# ZMO0821, Pyridoxal-5'-phosphate-dependent protein beta subunit, Zymomonas mobilis

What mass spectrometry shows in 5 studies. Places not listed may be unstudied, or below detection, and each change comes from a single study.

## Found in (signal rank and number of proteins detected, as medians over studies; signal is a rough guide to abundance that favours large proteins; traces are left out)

  cultured cells; #690 of 1500 (5 studies, 650 to 760)

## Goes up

  cell pellets of Zymomonas mobilis ZM4 expressing Caulobacter crescentus glycosyl hydrolase GH3; cellobiose-adapted growth vs glucose growth: 1.7x (n=3)
  extracellular fraction (culture supernatant) of Zymomonas mobilis ZM4 expressing Caulobacter crescentus glycosyl hydrolase GH3; cellobiose-adapted growth vs glucose growth: 1.7x (n=3)
  extracellular fraction (culture supernatant) of Zymomonas mobilis ZM4 expressing Caulobacter crescentus glycosyl hydrolase GH3; sucrose-adapted growth vs glucose growth: 1.8x (n=3)